== PP2A-B', isoform Q (PP2A-B') in Drosophila melanogaster ==

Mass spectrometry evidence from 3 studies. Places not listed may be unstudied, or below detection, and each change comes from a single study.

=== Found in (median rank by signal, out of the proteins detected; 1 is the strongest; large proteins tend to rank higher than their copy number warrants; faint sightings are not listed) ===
* whole body; rank 1400 of 3100 (1 study)
* midgut; rank 950 of 1400 (1 study)

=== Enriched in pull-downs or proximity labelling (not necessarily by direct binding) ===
* cytosolic V5-TurboID vs lacZ without TurboID [NeutrAvidin pull-downs of biotinylated proteins from fat body of Drosophila melanogaster larvae 0 h after wing imaginal disc ablation]: 17-fold (n=3)
* cytosolic V5-TurboID vs lacZ without TurboID [NeutrAvidin pull-downs of biotinylated proteins from fat body of non-ablated Drosophila melanogaster larvae, sampled at the 0 h time point]: quantified only in cytosolic V5-TurboID (n=3)